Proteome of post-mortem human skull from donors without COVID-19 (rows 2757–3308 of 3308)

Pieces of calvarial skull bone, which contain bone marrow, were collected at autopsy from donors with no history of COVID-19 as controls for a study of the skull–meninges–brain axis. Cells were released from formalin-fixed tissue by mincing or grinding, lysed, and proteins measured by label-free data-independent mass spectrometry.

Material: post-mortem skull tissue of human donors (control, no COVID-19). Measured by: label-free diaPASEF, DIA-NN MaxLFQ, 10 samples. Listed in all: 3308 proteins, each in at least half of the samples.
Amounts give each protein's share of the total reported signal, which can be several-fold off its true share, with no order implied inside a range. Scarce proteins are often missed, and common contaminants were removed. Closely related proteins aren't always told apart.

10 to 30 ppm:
ABR (Active breakpoint cluster region-related protein); ACACA (Acetyl-CoA carboxylase 1); ACAP1 (Arf-GAP with coiled-coil, ANK repeat and PH domain-containing protein 1); ACOT11 (Acyl-coenzyme A thioesterase 11); ACOT13 (Acyl-coenzyme A thioesterase 13); ACP5 (Tartrate-resistant acid phosphatase type 5); ACSS1 (Acetyl-coenzyme A synthetase 2-like, mitochondrial); ACSS2 (Acetyl-coenzyme A synthetase, cytoplasmic); ACYP2 (Acylphosphatase-2).
ADGRG3 (Adhesion G protein-coupled receptor G3); ADISSP (Adipose-secreted signaling protein); AFG2A (ATPase family gene 2 protein homolog A); AGPAT5 (1-acyl-sn-glycerol-3-phosphate acyltransferase epsilon); AIFM2 (Ferroptosis suppressor protein 1); AIP (AH receptor-interacting protein); AK4 (Adenylate kinase 4, mitochondrial); AKAP12 (A-kinase anchor protein 12); AKAP13 (A-kinase anchor protein 13).
AKT2 (RAC-beta serine/threonine-protein kinase); ALDH1L2 (Mitochondrial 10-formyltetrahydrofolate dehydrogenase); ALDH5A1 (Succinate-semialdehyde dehydrogenase, mitochondrial); ALG1 (Chitobiosyldiphosphodolichol beta-mannosyltransferase); ALG2 (Alpha-1,3/1,6-mannosyltransferase ALG2); AMDHD2 (N-acetylglucosamine-6-phosphate deacetylase); ANKH (Mineralization regulator ANKH); ANKRD44 (Serine/threonine-protein phosphatase 6 regulatory ankyrin repeat subunit B); AP5B1 (AP-5 complex subunit beta-1).
AQR (RNA helicase aquarius); ARHGAP26 (Rho GTPase-activating protein 26); ARHGEF6 (Rho guanine nucleotide exchange factor 6); ARL3 (ADP-ribosylation factor-like protein 3); ASCC1 (Activating signal cointegrator 1 complex subunit 1); ASCC2 (Activating signal cointegrator 1 complex subunit 2); ASH2L (Set1/Ash2 histone methyltransferase complex subunit ASH2); ASNS (Asparagine synthetase [glutamine-hydrolyzing]); ASPSCR1 (Tether containing UBX domain for GLUT4).
ASRGL1 (Isoaspartyl peptidase/L-asparaginase); ATG2A (Autophagy-related protein 2 homolog A); ATP1B3 (Sodium/potassium-transporting ATPase subunit beta-3); ATP2A1 (Sarcoplasmic/endoplasmic reticulum calcium ATPase 1); ATRX (Transcriptional regulator ATRX); B3GAT3 (Galactosylgalactosylxylosylprotein 3-beta-glucuronosyltransferase 3); B4GAT1 (Beta-1,4-glucuronyltransferase 1); BACC1 (BPTF-associated chromatin complex component 1); BAG2 (BAG family molecular chaperone regulator 2).
BAG5 (BAG family molecular chaperone regulator 5); BCAS2 (Pre-mRNA-splicing factor SPF27); BLOC1S3 (Biogenesis of lysosome-related organelles complex 1 subunit 3); BLOC1S4 (Biogenesis of lysosome-related organelles complex 1 subunit 4); BOLA2 (BolA-like protein 2); BORCS5 (BLOC-1-related complex subunit 5); BPNT1 (3'(2'),5'-bisphosphate nucleotidase 1); BRD1 (Bromodomain-containing protein 1); BZW2 (eIF5-mimic protein 1).
C8orf82 (UPF0598 protein C8orf82); CADM4 (Cell adhesion molecule 4); CALCOCO2 (Calcium-binding and coiled-coil domain-containing protein 2); CAPN5 (Calpain-5); CARD9 (Caspase recruitment domain-containing protein 9); CARS2 (Probable cysteine--tRNA ligase, mitochondrial); CBR4 (3-oxoacyl-[acyl-carrier-protein] reductase); CCDC6 (Coiled-coil domain-containing protein 6); CCDC93 (Coiled-coil domain-containing protein 93).
CCM2 (Cerebral cavernous malformations 2 protein); CD209 (CD209 antigen); CD4 (T-cell surface glycoprotein CD4); CDC42EP1 (Cdc42 effector protein 1); CDK4 (Cyclin-dependent kinase 4); CDK5RAP3 (CDK5 regulatory subunit-associated protein 3); CETN2 (Centrin-2); CFAP20 (Cilia- and flagella-associated protein 20); CHD1 (Chromodomain-helicase-DNA-binding protein 1).
CHERP (Calcium homeostasis endoplasmic reticulum protein); CHMP4A (Charged multivesicular body protein 4a); CHMP7 (Charged multivesicular body protein 7); CKAP5 (Cytoskeleton-associated protein 5); CLPP (ATP-dependent Clp protease proteolytic subunit, mitochondrial); COG6 (Conserved oligomeric Golgi complex subunit 6); COMMD7 (COMM domain-containing protein 7); COMP (Cartilage oligomeric matrix protein); COMT (Catechol O-methyltransferase).
COPE (Coatomer subunit epsilon); CRABP1 (Cellular retinoic acid-binding protein 1); CRISP3 (Cysteine-rich secretory protein 3); CTNNBL1 (Beta-catenin-like protein 1); CTSE (Cathepsin E); CWF19L1 (CWF19-like protein 1); CXorf38 (Uncharacterized protein CXorf38); CYBA (Cytochrome b-245 light chain); CYP27A1 (Sterol 26-hydroxylase, mitochondrial).
DCAF7 (DDB1- and CUL4-associated factor 7); DCAKD (Dephospho-CoA kinase domain-containing protein); DDX18 (ATP-dependent RNA helicase DDX18); DDX24 (ATP-dependent RNA helicase DDX24); DENND10 (DENN domain-containing protein 10); DENND3 (DENN domain-containing protein 3); DENND4B (DENN domain-containing protein 4B); DHRS11 (Dehydrogenase/reductase SDR family member 11); DHX16 (Pre-mRNA-splicing factor ATP-dependent RNA helicase DHX16).
DHX30 (ATP-dependent RNA helicase DHX30); DIAPH2 (Protein diaphanous homolog 2); DIP2A (Disco-interacting protein 2 homolog A); DIP2B (Disco-interacting protein 2 homolog B); DNAAF5 (Dynein axonemal assembly factor 5); DNAJC17 (DnaJ homolog subfamily C member 17); DNAJC3 (DnaJ homolog subfamily C member 3); DNAJC8 (DnaJ homolog subfamily C member 8); DOCK7 (Dedicator of cytokinesis protein 7).
DOP1B (Protein DOP1B); DPM3 (Dolichol-phosphate mannosyltransferase subunit 3); DPYSL4 (Dihydropyrimidinase-related protein 4); DRAP1 (Dr1-associated corepressor); DRG1 (Developmentally-regulated GTP-binding protein 1); DRG2 (Developmentally-regulated GTP-binding protein 2); DST/MACF1 (Dystonin); DYNC1I2 (Cytoplasmic dynein 1 intermediate chain 2); EDF1 (Endothelial differentiation-related factor 1).
EED (Polycomb protein EED); EHD3 (EH domain-containing protein 3); EHHADH (Peroxisomal bifunctional enzyme); EIF2B3 (Translation initiation factor eIF2B subunit gamma); ELAC2 (Zinc phosphodiesterase ELAC protein 2); ELOB (Elongin-B); ELOC (Elongin-C); ELP1 (Elongator complex protein 1); EMC7 (Endoplasmic reticulum membrane protein complex subunit 7).
ENG (Endoglin); ENOPH1 (Enolase-phosphatase E1); ENY2 (Transcription and mRNA export factor ENY2); ERBIN (Erbin); ERC1 (ELKS/Rab6-interacting/CAST family member 1); ERLIN1 (Erlin-1); EWSR1 (RNA-binding protein EWS); EXOC1 (Exocyst complex component 1); EXOC4 (Exocyst complex component 4).
EXOC5 (Exocyst complex component 5); EXOC7 (Exocyst complex component 7); EXOSC10 (Exosome complex component 10); EXOSC7 (Exosome complex component RRP42); F11R (Junctional adhesion molecule A); FABP1 (Fatty acid-binding protein, liver); FBXO22 (F-box only protein 22); FCGR3B/FCGR3A (Low affinity immunoglobulin gamma Fc region receptor III-B); FCN2 (Ficolin-2).
FGL2 (Fibroleukin); FHOD1 (FH1/FH2 domain-containing protein 1); FUT11 (GDP-fucose protein O-fucosyltransferase 4); FXR2 (RNA-binding protein FXR2); GABPA (GA-binding protein alpha chain); GALE (UDP-glucose 4-epimerase); GALK2 (N-acetylgalactosamine kinase); GGT3P/GGT1/GGT2P (Putative glutathione hydrolase 3 proenzyme); GHDC (GH3 domain-containing protein).
GIMAP5 (GTPase IMAP family member 5); GK/GK3 (Glycerol kinase); GLOD4 (Glyoxalase domain-containing protein 4); GLYR1 (Cytokine-like nuclear factor N-PAC); GNA11 (Guanine nucleotide-binding protein subunit alpha-11); GNAQ (Guanine nucleotide-binding protein G(q) subunit alpha); GOLGA2 (Golgin subfamily A member 2); GP9 (Platelet glycoprotein IX); GPAA1 (GPI-anchor transamidase component GPAA1).
GPC6 (Glypican-6); GRIPAP1 (GRIP1-associated protein 1); GTF2F2 (General transcription factor IIF subunit 2); HBQ1 (Hemoglobin subunit theta-1); HDHD5 (Haloacid dehalogenase-like hydrolase domain-containing 5); HEATR1 (HEAT repeat-containing protein 1); HECTD3 (E3 ubiquitin-protein ligase HECTD3); HGH1 (Protein HGH1 homolog); HIBADH (3-hydroxyisobutyrate dehydrogenase, mitochondrial).
HLA-DMB (HLA class II histocompatibility antigen, DM beta chain); HM13 (Signal peptide peptidase); HMG20A (High mobility group protein 20A); HNRNPH1 (Heterogeneous nuclear ribonucleoprotein H); HOOK3 (Protein Hook homolog 3); HTATIP2 (Protein HTATIP2); HTATSF1 (17S U2 SnRNP complex component HTATSF1); IGFBP2 (Insulin-like growth factor-binding protein 2); IGHD (Immunoglobulin heavy constant delta).
IGHV3OR15-7_HUMAN (Immunoglobulin heavy variable 3/OR15-7 (pseudogene)); IGHV4-4 (Immunoglobulin heavy variable 4-4); IK (Protein Red); IMP3 (U3 small nucleolar ribonucleoprotein protein IMP3); INPPL1 (Phosphatidylinositol 3,4,5-trisphosphate 5-phosphatase 2); INTS10 (Integrator complex subunit 10); IRF5 (Interferon regulatory factor 5); ISG20 (Interferon-stimulated gene 20 kDa protein); IWS1 (Protein IWS1 homolog).
KCMF1 (E3 ubiquitin-protein ligase KCMF1); KDM1A (Lysine-specific histone demethylase 1A); KDSR (3-ketodihydrosphingosine reductase); KEAP1 (Kelch-like ECH-associated protein 1); KLC1 (Kinesin light chain 1); KLC4 (Kinesin light chain 4); LACTB2 (Endoribonuclease LACTB2); LAMTOR1 (Ragulator complex protein LAMTOR1); LARS2 (Leucine--tRNA ligase, mitochondrial).
LEMD3 (Inner nuclear membrane protein Man1); LETM1 (Mitochondrial proton/calcium exchanger protein); LIN7A (Protein lin-7 homolog A); LIPA (Lysosomal acid lipase/cholesteryl ester hydrolase); LMF2 (Lipase maturation factor 2); LPCAT2 (Lysophosphatidylcholine acyltransferase 2); LRMDA (Leucine-rich melanocyte differentiation-associated protein); LUC7L2 (Putative RNA-binding protein Luc7-like 2); LY75 (Lymphocyte antigen 75).
MAD2L1 (Mitotic spindle assembly checkpoint protein MAD2A); MAIP1 (m-AAA protease-interacting protein 1, mitochondrial); MAN1A1 (Mannosyl-oligosaccharide 1,2-alpha-mannosidase IA); MAN2B2 (Epididymis-specific alpha-mannosidase); MANF (Mesencephalic astrocyte-derived neurotrophic factor); MAP3K3 (Mitogen-activated protein kinase kinase kinase 3); MARCO (Macrophage receptor MARCO); MCU (Calcium uniporter protein, mitochondrial); MED4 (Mediator of RNA polymerase II transcription subunit 4).
MIF4GD (MIF4G domain-containing protein); MLKL (Mixed lineage kinase domain-like protein); MMP14 (Matrix metalloproteinase-14); MOB1B/MOB1A (MOB kinase activator 1B); MOV10 (Helicase MOV-10); MRI1 (Methylthioribose-1-phosphate isomerase); MROH1 (Maestro heat-like repeat-containing protein family member 1); MRPL23 (Large ribosomal subunit protein uL23m); MRPL45 (Large ribosomal subunit protein mL45).
MRPS28 (Small ribosomal subunit protein bS1m); MRPS7 (Small ribosomal subunit protein uS7m); MRPS9 (Small ribosomal subunit protein uS9m); MTA2 (Metastasis-associated protein MTA2); MTM1 (Myotubularin); MTX2 (Metaxin-2); MX2 (Interferon-induced GTP-binding protein Mx2); MYL4 (Myosin light chain 4); MYLK (Myosin light chain kinase, smooth muscle).
MYO1E (Unconventional myosin-Ie); NADSYN1 (Glutamine-dependent NAD(+) synthetase); NAE1 (NEDD8-activating enzyme E1 regulatory subunit); NAT1 (Arylamine N-acetyltransferase 1); NAXE (NAD(P)H-hydrate epimerase); NBAS (NBAS subunit of NRZ tethering complex); NCF1 (Neutrophil cytosol factor 1); NCOA5 (Nuclear receptor coactivator 5); NDUFA5 (NADH dehydrogenase [ubiquinone] 1 alpha subcomplex subunit 5).
NDUFA6 (NADH dehydrogenase [ubiquinone] 1 alpha subcomplex subunit 6); NDUFAF7 (Protein arginine methyltransferase NDUFAF7, mitochondrial); NDUFB8 (NADH dehydrogenase [ubiquinone] 1 beta subcomplex subunit 8, mitochondrial); NDUFS7 (NADH dehydrogenase [ubiquinone] iron-sulfur protein 7, mitochondrial); NEDD4 (E3 ubiquitin-protein ligase NEDD4); NEMF (Ribosome quality control complex subunit NEMF); NFKB2 (Nuclear factor NF-kappa-B p100 subunit); NHERF2 (Na(+)/H(+) exchange regulatory cofactor NHE-RF2); NIPBL (Nipped-B-like protein).
NMI (N-myc-interactor); NOP16 (Nucleolar protein 16); NRF1 (Nuclear respiratory factor 1); NSDHL (Sterol-4-alpha-carboxylate 3-dehydrogenase, decarboxylating); NUDC (Nuclear migration protein nudC); NUP188 (Nucleoporin NUP188); NUP54 (Nucleoporin p54); NUP85 (Nuclear pore complex protein Nup85); NUP88 (Nuclear pore complex protein Nup88).
OAS2 (2'-5'-oligoadenylate synthase 2); OBSCN (Obscurin); OPLAH (5-oxoprolinase); OS9 (Protein OS-9); P4HA1 (Prolyl 4-hydroxylase subunit alpha-1); PAF1 (RNA polymerase II-associated factor 1 homolog); PARP14 (Protein mono-ADP-ribosyltransferase PARP14); PARP4 (Protein mono-ADP-ribosyltransferase PARP4); PARVB (Beta-parvin).
PAXX (Protein PAXX); PDE12 (2',5'-phosphodiesterase 12); PDE6D (Retinal rod rhodopsin-sensitive cGMP 3',5'-cyclic phosphodiesterase subunit delta); PDK3 ([Pyruvate dehydrogenase (acetyl-transferring)] kinase isozyme 3, mitochondrial); PDS5B (Sister chromatid cohesion protein PDS5 homolog B); PDZD8 (PDZ domain-containing protein 8); PEX11B (Peroxisomal membrane protein 11B); PFKFB2 (6-phosphofructo-2-kinase/fructose-2,6-bisphosphatase 2); PGP (Glycerol-3-phosphate phosphatase).
PHIP (PH-interacting protein); PHLDB1 (Pleckstrin homology-like domain family B member 1); PI4K2B (Phosphatidylinositol 4-kinase type 2-beta); PICK1 (PRKCA-binding protein); PIGK (GPI-anchor transamidase); PIGR (Polymeric immunoglobulin receptor); PIKFYVE (1-phosphatidylinositol 3-phosphate 5-kinase); PIR (Pirin); PLEKHF2 (Pleckstrin homology domain-containing family F member 2).
PLXNC1 (Plexin-C1); PMPCB (Mitochondrial-processing peptidase subunit beta); POLR2G (DNA-directed RNA polymerase II subunit RPB7); PPP2R5D (Serine/threonine-protein phosphatase 2A 56 kDa regulatory subunit delta isoform); PPP6C (Serine/threonine-protein phosphatase 6 catalytic subunit); PRKAG1 (5'-AMP-activated protein kinase subunit gamma-1); PRKAR2A (cAMP-dependent protein kinase type II-alpha regulatory subunit); PRKD2 (Serine/threonine-protein kinase D2); PRKRA (Interferon-inducible double-stranded RNA-dependent protein kinase activator A).
PRPF4 (U4/U6 small nuclear ribonucleoprotein Prp4); PSMG3 (Proteasome assembly chaperone 3); PTGR3 (Prostaglandin reductase 3); PTPN12 (Tyrosine-protein phosphatase non-receptor type 12); PTPRA (Receptor-type tyrosine-protein phosphatase alpha); PTPRS (Receptor-type tyrosine-protein phosphatase S); PUF60 (Poly(U)-binding-splicing factor PUF60); PURB (Transcriptional regulator protein Pur-beta); RAB12 (Ras-related protein Rab-12).
RABGGTA (Geranylgeranyl transferase type-2 subunit alpha); RABL2A/RABL2B (Rab-like protein 2A); RAD21 (Double-strand-break repair protein rad21 homolog); RAE1 (mRNA export factor RAE1); RALGAPA2 (Ral GTPase-activating protein subunit alpha-2); RANBP1 (Ran-specific GTPase-activating protein); RANBP2 (E3 SUMO-protein ligase RanBP2); RANGAP1 (Ran GTPase-activating protein 1); RASIP1 (Ras-interacting protein 1).
RBM12 (RNA-binding protein 12); RBM7 (RNA-binding protein 7); REL (Proto-oncogene c-Rel); RHOA (Transforming protein RhoA); RICTOR (Rapamycin-insensitive companion of mTOR); RIGI (Antiviral innate immune response receptor RIG-I); RPL23 (Large ribosomal subunit protein uL14); RPS17 (Small ribosomal subunit protein eS17); RTN4 (Reticulon-4).
RUFY1 (RUN and FYVE domain-containing protein 1); SAE1 (SUMO-activating enzyme subunit 1); SART1 (U4/U6.U5 tri-snRNP-associated protein 1); SBF1 (Myotubularin-related protein 5); SCP2 (Sterol carrier protein 2); SCRN1 (Secernin-1); SELENOM (Selenoprotein M); SEPTIN10 (Septin-10); SERPINE2 (Glia-derived nexin).
SETD3 (Actin-histidine N-methyltransferase); SETD7 (Histone-lysine N-methyltransferase SETD7); SF3B4 (Splicing factor 3B subunit 4); SF3B6 (Splicing factor 3B subunit 6); SFXN1 (Sideroflexin-1); SGCD (Delta-sarcoglycan); SH3PXD2B (SH3 and PX domain-containing protein 2B); SHOC2 (Leucine-rich repeat protein SHOC-2); SIGLEC5 (Sialic acid-binding Ig-like lectin 5).
SIN3A (Paired amphipathic helix protein Sin3a); SKIC3 (Superkiller complex protein 3); SLC12A6/SLC12A4 (Solute carrier family 12 member 6); SLC1A3 (Excitatory amino acid transporter 1); SLC25A24 (Mitochondrial adenyl nucleotide antiporter SLC25A24); SLC25A40 (Mitochondrial glutathione transporter SLC25A40); SLC27A4 (Long-chain fatty acid transport protein 4); SLC30A9 (Proton-coupled zinc antiporter SLC30A9, mitochondrial); SLC4A4 (Electrogenic sodium bicarbonate cotransporter 1).
SMARCE1 (SWI/SNF-related matrix-associated actin-dependent regulator of chromatin subfamily E member 1); SMS (Spermine synthase); SMYD5 (Protein-lysine N-trimethyltransferase SMYD5); SNTB1 (Beta-1-syntrophin); SNX15 (Sorting nexin-15); SORBS1 (Sorbin and SH3 domain-containing protein 1); SORBS2 (Sorbin and SH3 domain-containing protein 2); SORBS3 (Vinexin); SPART (Spartin).
SPI1 (Transcription factor PU.1); SPN (Leukosialin); SPTLC2 (Serine palmitoyltransferase 2); SRBD1 (S1 RNA-binding domain-containing protein 1); SRPRA (Signal recognition particle receptor subunit alpha); SRSF4 (Serine/arginine-rich splicing factor 4); STK24 (Serine/threonine-protein kinase 24); STUB1 (E3 ubiquitin-protein ligase CHIP); STX11 (Syntaxin-11).
STX16 (Syntaxin-16); STX5 (Syntaxin-5); STXBP3 (Syntaxin-binding protein 3); SUGT1 (Protein SGT1 homolog); SUPT6H (Transcription elongation factor SPT6); TAPT1 (Transmembrane anterior posterior transformation protein 1 homolog); TARDBP (TAR DNA-binding protein 43); TBC1D13 (TBC1 domain family member 13); TBK1 (Serine/threonine-protein kinase TBK1).
TBL2 (Transducin beta-like protein 2); TFIP11 (Tuftelin-interacting protein 11); TGFBR3 (Transforming growth factor beta receptor type 3); TIMM10B (Mitochondrial import inner membrane translocase subunit Tim10 B); TIMM29 (Mitochondrial import inner membrane translocase subunit Tim29); TIMM9 (Mitochondrial import inner membrane translocase subunit Tim9); TMEM160 (Transmembrane protein 160); TMSB4X (Thymosin beta-4); TNFSF13 (Tumor necrosis factor ligand superfamily member 13).
TOM1 (Target of Myb1 membrane trafficking protein); TOMM40 (Mitochondrial import receptor subunit TOM40 homolog); TOP3B (DNA topoisomerase 3-beta-1); TRIM26 (Tripartite motif-containing protein 26); TRIM47 (E3 ubiquitin-protein ligase TRIM47); TRIM58 (E3 ubiquitin-protein ligase TRIM58); TRMT10C (tRNA methyltransferase 10 homolog C); TRMT112 (Multifunctional methyltransferase subunit TRM112-like protein); TTC1 (Tetratricopeptide repeat protein 1).
TXLNA (Alpha-taxilin); UAP1 (UDP-N-acetylhexosamine pyrophosphorylase); UBA3 (NEDD8-activating enzyme E1 catalytic subunit); UBE3A (Ubiquitin-protein ligase E3A); UBR1 (E3 ubiquitin-protein ligase UBR1); UBR5 (E3 ubiquitin-protein ligase UBR5); UCHL5 (Ubiquitin carboxyl-terminal hydrolase isozyme L5); UGDH (UDP-glucose 6-dehydrogenase); UQCRFS1 (Cytochrome b-c1 complex subunit Rieske, mitochondrial).
UTP4 (U3 small nucleolar RNA-associated protein 4 homolog); VIPAS39 (Spermatogenesis-defective protein 39 homolog); VPS11 (Vacuolar protein sorting-associated protein 11 homolog); VPS28 (Vacuolar protein sorting-associated protein 28 homolog); VPS33B (Vacuolar protein sorting-associated protein 33B); VPS51 (Vacuolar protein sorting-associated protein 51 homolog); VPS52 (Vacuolar protein sorting-associated protein 52 homolog); VRK1 (Serine/threonine-protein kinase VRK1); VSIR (V-type immunoglobulin domain-containing suppressor of T-cell activation).
VWA1 (von Willebrand factor A domain-containing protein 1); VWA8 (von Willebrand factor A domain-containing protein 8); WBP11 (WW domain-binding protein 11); WDR11 (WD repeat-containing protein 11); WDR13 (WD repeat-containing protein 13); WDR26 (WD repeat-containing protein 26); WDR36 (WD repeat-containing protein 36); WDR43 (WD repeat-containing protein 43); WDR5 (WD repeat-containing protein 5).
XRN2 (5'-3' exoribonuclease 2); YBX3/YBX1 (Y-box-binding protein 3); ZC3HAV1L (Zinc finger CCCH-type antiviral protein 1-like); ZCCHC3 (Zinc finger CCHC domain-containing protein 3); ZW10 (Centromere/kinetochore protein zw10 homolog); ZZEF1 (Zinc finger ZZ-type and EF-hand domain-containing protein 1).

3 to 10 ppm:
AARS2 (Alanine--tRNA ligase, mitochondrial); ABI3BP (Target of Nesh-SH3); ACTN3 (Alpha-actinin-3); AGAP3 (Arf-GAP with GTPase, ANK repeat and PH domain-containing protein 3); AKR1C2 (Aldo-keto reductase family 1 member C2); ANAPC7 (Anaphase-promoting complex subunit 7); ANKRD17 (Ankyrin repeat domain-containing protein 17); ARHGAP30 (Rho GTPase-activating protein 30); ARL6IP1 (ADP-ribosylation factor-like protein 6-interacting protein 1); ARSB (Arylsulfatase B); ATG5 (Autophagy protein 5); ATP9A (Probable phospholipid-transporting ATPase IIA); BCCIP (BRCA2 and CDKN1A-interacting protein).
BRAT1 (Integrator complex assembly factor BRAT1); CBX3 (Chromobox protein homolog 3); CCDC88B (Coiled-coil domain-containing protein 88B); CEACAM1 (Cell adhesion molecule CEACAM1); CENPC (Centromere protein C); CILP (Cartilage intermediate layer protein 1); DAZAP1 (DAZ-associated protein 1); DEF6 (Differentially expressed in FDCP 6 homolog); DEFA4 (Defensin alpha 4); DMD (Dystrophin); DMXL2 (DmX-like protein 2); DNAJC5 (DnaJ homolog subfamily C member 5); DOCK10 (Dedicator of cytokinesis protein 10).
DUSP3 (Dual specificity protein phosphatase 3); EDEM3 (ER degradation-enhancing alpha-mannosidase-like protein 3); EIPR1 (EARP and GARP complex-interacting protein 1); ENO3 (Beta-enolase); EXOSC9 (Exosome complex component RRP45); FAM120B (Constitutive coactivator of peroxisome proliferator-activated receptor gamma); FAM91A1 (Protein FAM91A1); FBXL8 (F-box/LRR-repeat protein 8); FGF23 (Fibroblast growth factor 23); FHL1 (Four and a half LIM domains protein 1); FIP1L1 (Pre-mRNA 3'-end-processing factor FIP1); FKBP5 (Peptidyl-prolyl cis-trans isomerase FKBP5); GET4 (Golgi to ER traffic protein 4 homolog).
GIMAP8 (GTPase IMAP family member 8); GLB1 (Beta-galactosidase); GOLT1B (Vesicle transport protein GOT1B); GSDME (Gasdermin-E); GSKIP (GSK3B-interacting protein); GTF2H4 (General transcription factor IIH subunit 4); GXYLT1 (Glucoside xylosyltransferase 1); HERC2 (E3 ubiquitin-protein ligase HERC2); HFE (Hereditary hemochromatosis protein); IFT25 (Intraflagellar transport protein 25 homolog); IL4I1 (L-amino-acid oxidase); IMPACT (Protein IMPACT); INPP4A (Inositol polyphosphate-4-phosphatase type I A).
KLHL22 (Kelch-like protein 22); LGALS8 (Galectin-8); LIMS1 (LIM and senescent cell antigen-like-containing domain protein 1); LNPK (Endoplasmic reticulum junction formation protein lunapark); MAGED2 (Melanoma-associated antigen D2); MAP1S (Microtubule-associated protein 1S); MARK3 (MAP/microtubule affinity-regulating kinase 3); MBLAC2 (Acyl-coenzyme A thioesterase MBLAC2); MCMBP (Mini-chromosome maintenance complex-binding protein); MEAK7 (MTOR-associated protein MEAK7); MED17 (Mediator of RNA polymerase II transcription subunit 17); MFF (Mitochondrial fission factor); MRPL18 (Large ribosomal subunit protein uL18m).
MRPL49 (Large ribosomal subunit protein mL49); MRPS35 (Small ribosomal subunit protein mS35); MT-ATP6 (ATP synthase F(0) complex subunit a); MTHFD1L (Monofunctional C1-tetrahydrofolate synthase, mitochondrial); MTIF2 (Translation initiation factor IF-2, mitochondrial); NARS2 (Asparaginyl-tRNA synthetase); NCAPG (Condensin complex subunit 3); NDUFB7 (NADH dehydrogenase [ubiquinone] 1 beta subcomplex subunit 7); NHSL2 (NHS-like protein 2); NOC4L (Nucleolar complex protein 4 homolog); NOL6 (Nucleolar protein 6); NR2F1/NR2F2 (COUP transcription factor 1); NUMB (Protein numb homolog).
PACS1 (Phosphofurin acidic cluster sorting protein 1); PARG (Poly(ADP-ribose) glycohydrolase); PDCD11 (Protein RRP5 homolog); PDP1 ([Pyruvate dehydrogenase [acetyl-transferring]]-phosphatase 1, mitochondrial); POLDIP3 (Polymerase delta-interacting protein 3); PON2 (Serum paraoxonase/arylesterase 2); PPIP5K2 (Inositol hexakisphosphate and diphosphoinositol-pentakisphosphate kinase 2); PRUNE1 (Exopolyphosphatase PRUNE1); PTP4A1 (Protein tyrosine phosphatase type IVA 1); PYCR3 (Pyrroline-5-carboxylate reductase 3); QPCT (Glutaminyl-peptide cyclotransferase); RAB8A (Ras-related protein Rab-8A); RABEP2 (Rab GTPase-binding effector protein 2).
RABGAP1 (Rab GTPase-activating protein 1); RASA1 (Ras GTPase-activating protein 1); RBM5 (RNA-binding protein 5); RBPJ (Recombining binding protein suppressor of hairless); RIN3 (Ras and Rab interactor 3); RRP12 (RRP12-like protein); RXRA (Retinoic acid receptor RXR-alpha); SEH1L (Nucleoporin SEH1); SEPTIN4 (Septin-4); SGPL1 (Sphingosine-1-phosphate lyase 1); SHC1 (SHC-transforming protein 1); SMYD3 (Histone-lysine N-methyltransferase SMYD3); SPG21 (Maspardin).
SPR (Sepiapterin reductase); SRRM1 (Serine/arginine repetitive matrix protein 1); SRSF11 (Serine/arginine-rich splicing factor 11); STRAP (Serine-threonine kinase receptor-associated protein); TARS2 (Threonine--tRNA ligase, mitochondrial); TGFB2 (Transforming growth factor beta-2 proprotein); THBS2 (Thrombospondin-2); TOMM5 (Mitochondrial import receptor subunit TOM5 homolog); TPBG (Trophoblast glycoprotein); TRIP12 (E3 ubiquitin-protein ligase TRIP12); TUBGCP2 (Gamma-tubulin complex component 2); TXNDC17 (Thioredoxin domain-containing protein 17); UACA (Uveal autoantigen with coiled-coil domains and ankyrin repeats).
UBAP2L (Ubiquitin-associated protein 2-like); UPF3B (Regulator of nonsense transcripts 3B); USP19 (Ubiquitin carboxyl-terminal hydrolase 19); WDR45B (WD repeat domain phosphoinositide-interacting protein 3).

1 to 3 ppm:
AQP1 (Aquaporin-1); EXOSC5 (Exosome complex component RRP46).